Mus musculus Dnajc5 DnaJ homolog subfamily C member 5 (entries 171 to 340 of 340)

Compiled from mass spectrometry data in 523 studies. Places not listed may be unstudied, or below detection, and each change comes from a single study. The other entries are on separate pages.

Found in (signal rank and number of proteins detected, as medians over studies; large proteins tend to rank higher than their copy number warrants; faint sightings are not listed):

- colon epithelial cells | #3100 of 5800 (4 studies, 2000 to 3400)
- BMA3.1A7 cells | #3000 of 5500 (1 study)
- IMG microglial cells | #3600 of 7700 (2 studies, 2700 to 4400)
- intestine | #3600 of 7800 (2 studies, 3100 to 4200)
- B16 cells | #3100 of 5600 (1 study)
- embryonic cerebral cortex | #3300 of 6200 (2 studies, 2900 to 3700)
- preosteoclasts | #3200 of 5600 (1 study)
- cytotoxic T cells | #3400 of 6300 (4 studies, 3300 to 4600)
- Paneth cells (Mus musculus with Salmonella enterica) | #2900 of 4600 (1 study)
- CD8+ T cells | #3600 of 6800 (7 studies, 1900 to 5100)
- gastruloids | #3300 of 5500 (1 study)
- left ventricle | #3100 of 4900 (3 studies, 2900 to 3700)
- Paneth cells | #3000 of 4600 (1 study)
- intestinal epithelial cells | #3800 of 7300 (1 study)
- left atrium | #3300 of 5500 (1 study)
- right ventricle | #3200 of 5000 (2 studies, 2900 to 3400)
- head | #3400 of 5800 (1 study)
- spermatocytes | #3800 of 7000 (1 study)
- kidney tubules | #3600 of 6100 (2 studies, 2700 to 4400)
- leukemia stem cells | #3600 of 6100 (2 studies, 2400 to 4700)
- E0771 cells | #3600 of 6000 (1 study)
- posterior presomitic mesoderm | #4000 of 7400 (1 study)
- spleen B cells | #3600 of 5900 (2 studies, 3100 to 4100)
- immortalized bone marrow-derived macrophages | #3300 of 4900 (1 study)
- lymph node T cells | #4000 of 7000 (1 study)
- fibroblasts | #3800 of 6400 (2 studies, 3200 to 4400)
- ovary | #4100 of 6900 (2 studies, 3500 to 4600)
- spleen | #4500 of 8100 (7 studies, 2200 to 5600)
- somites | #4300 of 7500 (1 study)
- bone marrow inflammatory monocytes | #4100 of 6700 (1 study)
- thoracic aorta | #4500 of 7900 (1 study)
- pluripotent stem cells | #4200 of 7000 (1 study)
- N9 microglia | #4000 of 6300 (1 study)
- T cells | #4000 of 6100 (3 studies, 2400 to 4800)
- embryo | #3900 of 5700 (1 study)
- cancer-associated fibroblasts | #3800 of 5500 (1 study)
- anterior presomitic mesoderm | #4400 of 7500 (1 study)
- glomeruli | #5100 of 9700 (1 study)
- testis | #4300 of 6800 (6 studies, 2100 to 5700)
- spermatogonia | #4500 of 7300 (1 study)
- round spermatids | #4100 of 6100 (2 studies, 3600 to 4600)
- MH22a cells | #4400 of 6300 (1 study)
- Th2 cells | #4700 of 7200 (2 studies, 4500 to 4900)
- stomach | #4900 of 7700 (2 studies, 4600 to 5200)
- large intestine | #5000 of 7300 (1 study)

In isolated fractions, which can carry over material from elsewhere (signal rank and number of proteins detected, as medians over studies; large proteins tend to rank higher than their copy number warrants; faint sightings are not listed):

- brain, peptide fraction (molecular weight cut-off filtrate) | #34 of 630 (1 study)
- brain microvessels, microvascular fragments | #230 of 9100 (1 study)
- inferior colliculus, synaptosome-enriched P2 fraction | #170 of 4700 (1 study)
- striatum, synaptosomes | #310 of 7800 (1 study)
- brain, extracellular vesicles | #150 of 1700 (4 studies, 65 to 200)
- cortical neuron neurites, neurites | #280 of 4500 (1 study)
- cerebral cortex, synaptoneurosomes | #410 of 8600 (1 study)
- cerebral cortex, synaptosomes | #360 of 6400 (2 studies, 260 to 460)
- retina outer nuclear layer, outer nuclear layer | #270 of 3200 (1 study)
- pancreas, peptide fraction (molecular weight cut-off filtrate) | #110 of 510 (1 study)
- striatum, synaptic membranes | #250 of 2700 (2 studies, 160 to 340)
- brain and spinal cord, myelin | #330 of 4400 (1 study)
- striatum synaptosomes, synaptosomes | #260 of 2500 (1 study)
- hippocampus, cytosol | #460 of 7800 (1 study)
- brain, synaptoneurosomes | #360 of 4300 (1 study)
- dental epithelium, nucleus | #250 of 2000 (1 study)
- cerebral cortex, cytosol | #510 of 8200 (1 study)
- synaptosomes | #280 of 2300 (2 studies, 250 to 310)
- brain, myelin | #260 of 1600 (1 study)
- hippocampus, synaptosomes | #360 of 3100 (5 studies, 160 to 730)
- cortical neuron soma, soma | #540 of 5800 (1 study)
- hippocampus, FACS-sorted mossy fiber synaptosomes | #380 of 2400 (1 study)
- B16-F1R2 cells, extracellular vesicles | #310 of 1500 (1 study)
- adipocytes, extracellular vesicles | #340 of 1800 (1 study)
- striatum, crude synaptosomes | #240 of 830 (1 study)
- retina photoreceptor segments, photoreceptor segments | #470 of 3000 (1 study)
- brain, synaptic vesicles | #480 of 3100 (1 study)
- hippocampus, P2 membrane fraction | #480 of 2900 (1 study)
- brain, membranes | #560 of 3900 (3 studies, 530 to 730)
- B16-F1 cells, extracellular vesicles | #350 of 1500 (1 study)
- forebrain, integral membranes | #420 of 1900 (1 study)
- retina, membranes | #490 of 2600 (2 studies, 140 to 840)
- B16-F10 cells, extracellular vesicles | #370 of 1400 (2 studies, 340 to 400)
- brain, mitochondria | #470 of 2400 (3 studies, 210 to 590)
- TKE2 cells, extracellular vesicles | #340 of 1200 (1 study)
- RAW264.7 cells, phagosomes | #530 of 2800 (1 study)
- dermal microvascular endothelial cells, extracellular vesicles | #600 of 3300 (1 study)
- splenic dendritic cells, plasma membrane | #400 of 1400 (1 study)
- T-cell blasts, exosomes | #640 of 3500 (1 study)
- hippocampus, autophagic vesicles | #500 of 1800 (1 study)
- E0771 LM2 cells, plasma membrane | #720 of 3300 (1 study)
- lung, extracellular vesicles | #640 of 2600 (1 study)
- heart, membranes | #650 of 2700 (1 study)
- frontal cortex, synaptosomes | #710 of 3000 (1 study)
- brain endothelial cells, extracellular vesicles | #960 of 4900 (1 study)
- T-cell blasts, T-cell immunological synaptosomes | #920 of 3300 (1 study)
- bone marrow, membranes | #1600 of 8900 (1 study)
- small intestinal epithelial cells, membranes | #1900 of 6400 (1 study)
- lung, nuclear extract | #2200 of 7400 (1 study)

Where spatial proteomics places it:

- plasma membrane | E14TG2a cells

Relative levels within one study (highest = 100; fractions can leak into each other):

- cerebellum 100, telencephalon 58, spleen 40, liver 39, down to heart 26
- brain 100, kidney 18, liver 12
- lung 100, thymus 34, spleen 16, kidney 9
- cultured microglia 100, BV-2 cells 69, microglia 24
- brain 100, kidney 14, liver 10
- brain 100, lung 17, subcutaneous white adipose tissue 12, stomach 11, down to bone marrow 8
- dorsal spinal cord 100, sciatic nerve 20, dorsal root ganglion 9, paw skin 8
- fractions of 4T1 cells: motile vesicles 100, 2800 g pellet 70, blebbisomes 50, large extracellular vesicles 37, down to small extracellular vesicles 27

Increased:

- smooth muscle Srf knockout vs Cre-negative control, in whole aorta of Srf-floxed mice treated with tamoxifen: 1.6-fold (n=6)
- 4 weeks vs 1 week of age, in brain of C57BL/6J mice: 1.7-fold (n=9)
- Mtch2 siRNA knockdown vs control siRNA, in mitochondria isolated from immortalized mouse brown adipocytes differentiated in culture: 1.6-fold (n=4)
- CYLD-deficient vs wild-type, day 3 of reprogramming, in mouse embryonic fibroblasts and early iPSC colonies during reprogramming with Yamanaka factors: 2.2-fold (n=3)
- day 4 neutrophils vs day 0 progenitors, control cells, in neutrophils differentiated from mouse Hoxb8 cells for 4 days vs mouse Hoxb8 cell-derived progenitors, before differentiation: 3.5-fold (n=3)
- Slc33a1 knockout with empty vector vs Slc33a1 cDNA add-back, in Slc33a1 knockout KPK mouse lung cancer cells: 1.4-fold (n=3)
- hepatocyte Tsc1 knockout with RagA GTP vs wild type, in livers of adult female mice after 24 h fasting: 1.4-fold (n=4)
- LPS (100 ng/ml, 24 h) vs untrained, in macrophages differentiated in culture from mouse Hoxb8 progenitors with M-CSF: 1.7-fold (n=4)
- IgE and IL-4 vs untreated, in cultured primary mouse mast cells: 1.7-fold (n=4)
- day 21 vs day 7 of osteogenic differentiation, in matrix vesicles isolated from extracellular matrix of MC3T3-E1 mouse osteoblast cultures: 2.2-fold (n=3)
- osmotic stress (sucrose 450 mosm/L, 24 h) vs control medium, both mock transfected, in mouse embryonic fibroblast (MEF) cells: 3-fold (n=5)
- osmotic stress (sucrose 450 mosm/L, 24 h) vs control medium, both Bpgm knockdown, in mouse embryonic fibroblast (MEF) cells: 6.6-fold (n=5)
- E17 vs E15.5, in polysome fraction from neocortex of CD-1 mice: 2.1-fold (n=3)
- ERK inhibitor (24 h) vs DMSO, in primary myoblasts isolated from mouse gastrocnemius muscle and expanded in culture: 1.9-fold (n=3)

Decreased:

- Myc knockout vs control, in splenic follicular B cells from mice, sorted and activated in culture with anti-IgM and IL-4 for 24 h: 2.1-fold (n=3)
- activated vs naive, in primary B cells from mouse lymph nodes: 7.7-fold (n=3)
- leukemia with homozygous mutant IL7R vs control pro/pre-B cells, in sorted CD45-intermediate B220-intermediate IgM-negative pro- and pre-B cell precursors from bone marrow of mice: 1.6-fold (n=3)
- Cstb knockout vs wild type, in cerebellar synaptosomes of postnatal day 14 mice: 1.9-fold (n=5)
- Beng50 vs untreated, wild-type cells, in cultured mouse cells with wild-type ZNG1: 1.6-fold (n=4)
- day 3 vs day 0 of reprogramming, wild-type, in mouse embryonic fibroblasts and early iPSC colonies during reprogramming with Yamanaka factors: 2.7-fold (n=3)
- NPLC0393 vs no NPLC0393, both with CCl4, in liver of male C57BL/6 mice: 1.6-fold (n=3)
- Neisseria OMVs (50 µg/mL, 24 h) vs PBS, in mouse macrophages in culture: 1.6-fold (n=3)
- Ndufs4 knockout vs non-targeting control, in allograft tumors of mouse melanoma cells grown in C57BL/6 mice: 1.4-fold (n=4)
- Tmed6 knockdown vs control, in mouse MIN6 pancreatic beta-cells: 1.6-fold (n=4)
- 4F mini-oocytes (day 21) vs in vivo fully grown oocytes, in oocyte-like cells (mini-oocytes) induced in culture from mouse embryonic stem cells vs fully grown oocytes collected from ovaries of mice: 1.6-fold (n=3)
- 24 h 2D culture of primary hepatocytes vs whole liver, in primary hepatocytes isolated from liver of adult male C57BL/6NTac mice and 2D-cultured vs liver of adult male C57BL/6NTac mice: 1.8-fold (n=8)

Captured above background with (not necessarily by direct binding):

- APEX2-CDK3 proximity labeling vs control AAV, in biotin-phenol proximity-labeled streptavidin pull-downs from AAV-infected primary mouse cortical neurons: 6-fold (n=3)
- LysoTag lysosome IP vs mock IP, in anti-HA pull-downs from homozygous VPS35 D620N knock-in mouse embryonic fibroblasts: 4.8-fold (n=6)
- anti-IgLON5 antibody-induced IgLON5 cluster proximity labeling vs control IgG labeling, in primary hippocampal neurons from wild-type neonatal mice cultured to DIV12, biotinylated by antibody-guided proximity labeling: 3.1-fold (n=4)
- hydroxylamine-treated vs no-hydroxylamine control, untreated cells, in acyl-biotin exchange pull-downs from immortalized mouse bone marrow-derived macrophages: quantified only in untreated HA+ (n=3)
- hydroxylamine-treated vs no-hydroxylamine control, LPS-stimulated cells, in acyl-biotin exchange pull-downs from immortalized mouse bone marrow-derived macrophages: quantified only in LPS HA+ (n=3)
- APEX2 labeling vs APEX2-negative control, in streptavidin pull-downs from medial forebrain bundle of adult mice with APEX2 expressed in dopaminergic neurons: 2.3-fold (n=4)
- TMEM192-3xHA anti-HA LysoIP vs untagged background, cells without human APOE, in anti-HA lysosome immunoprecipitates from mouse Neuro-2a neuroblastoma cells: 8.2-fold (n=3)
- ZDHHC20 Y181G vs wild-type ZDHHC20, both with C18-Bz palmitate probe, in probe-labelled protein pull-downs from mouse PDA530 Met pancreatic cancer cells overexpressing ZDHHC20: quantified only in Y181G ZDHHC20 (n=4)
- APEX2 labeling vs APEX2-negative control, in streptavidin pull-downs from striatum of adult mice with APEX2 expressed in dopaminergic neurons: 11-fold (n=4)

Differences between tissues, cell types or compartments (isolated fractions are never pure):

- MoVes vs small EVs, in extracellular vesicles from mouse 4T1 breast cancer cells: 4.1-fold higher (n=3)
- MoVes vs large EVs, in extracellular vesicles from mouse 4T1 breast cancer cells: 2.3-fold higher (n=3)
- brain capillary fraction vs whole brain lysate, in Mus musculus: 2.5-fold lower (n=4)
- isolated brain endothelial cells vs full brain tissue, in Mus musculus: 15-fold lower (n=4)
- cerebellum vs hippocampus, males, in Mus musculus synaptic membranes: 1.7-fold higher (n=4)
- dorsal spinal cord vs dorsal root ganglia, in Mus musculus: 10-fold higher (n=6)
- kidney vs brain, in Mus musculus: 5.7-fold lower (n=2)
- kidney vs brain, in Mus musculus: 7.2-fold lower (n=2)
- kidney vs liver, ZT10, in Mus musculus nuclear extract: 2.6-fold higher (n=3)
- liver vs brain, in Mus musculus: 8.2-fold lower (n=2)
- liver vs brain, in Mus musculus: 9.6-fold lower (n=2)
- lung vs kidney, in Mus musculus: 8.2-fold higher (n=3)
- lung vs liver, ZT10, in Mus musculus nuclear extract: 4.7-fold higher (n=3)
- sorted mast cells vs total peritoneal exudate cells, in Mus musculus: 5.2-fold higher (n=6)
- outer nuclear layer vs photoreceptor segments, in control mice, in Mus musculus: 1.6-fold higher (n=6)
- right atrium vs right ventricle, in heart tissue of mice: 1.9-fold higher (n=3)
- TIS vs parental cell lysate, in Mus musculus T-cell blasts: 46-fold higher (n=3)
- exosomes vs parental cell lysate, in Mus musculus T-cell blasts: 8-fold higher (n=3)
- exosomes vs parental cell lysate, in Mus musculus T-cell blasts: 42-fold higher (n=3)
- thymus vs spleen, in Mus musculus: 1.8-fold higher (n=3)

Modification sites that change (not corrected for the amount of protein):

- S10 phosphorylation (P60904): EPO vs untreated, wild-type JAK2, in mouse Ba/F3 pro-B cells expressing JAK2: 1.5-fold lower (n=4)
- S10 phosphorylation (P60904): TrkC D240A;D242A knock-in vs wild type, in cortex of 4-6 week-old mice: 1.8-fold lower (n=4)
- S12 phosphorylation (P60904): dexamethasone vs untreated, both insulin-stimulated, in mouse 3T3-L1 adipocytes differentiated in culture: 3.4-fold lower (n=4)
- S12 phosphorylation (P60904): dexamethasone vs untreated, both unstimulated, in mouse 3T3-L1 adipocytes differentiated in culture: 2.8-fold lower (n=4)
- S12 phosphorylation (P60904): Ybx1 shRNA knockdown vs non-targeting shRNA, in mouse Ba/F3 pro-B cells expressing JAK2 V617F: 15-fold higher (n=4)
- S12 phosphorylation (P60904): human ULK1 re-expression vs vector control, both starved in HBSS, in ULK1/ULK2 double knockout mouse embryonic fibroblasts: 5.1-fold higher (n=5)
- S12 phosphorylation (P60904): Fgfr2 lacking exon 18 overexpression vs GFP, in mouse NMuMG mammary epithelial cells stably expressing the indicated construct: quantified only in GFP control (n=4)
- S15 phosphorylation (P60904): EPO vs untreated, wild-type JAK2, in mouse Ba/F3 pro-B cells expressing JAK2: 1.9-fold lower (n=4)
- S15 phosphorylation (P60904): ruxolitinib and EPO vs EPO alone, wild-type JAK2, in mouse Ba/F3 pro-B cells expressing JAK2: 2-fold higher (n=4)
- S15 phosphorylation (P60904): Ybx1 shRNA knockdown vs non-targeting shRNA, in mouse Ba/F3 pro-B cells expressing JAK2 V617F: 2.1-fold higher (n=4)
- S8+S10 phosphorylation (P60904): TrkC D240A;D242A knock-in vs wild type, in cortex of 4-6 week-old mice: 1.7-fold lower (n=4)
- Y42 phosphotyrosine (P60904): Fgfr2 lacking exon 18 vs full-length Fgfr2, in mouse NMuMG mammary epithelial cells stably expressing the indicated construct: 1.8-fold lower (n=3)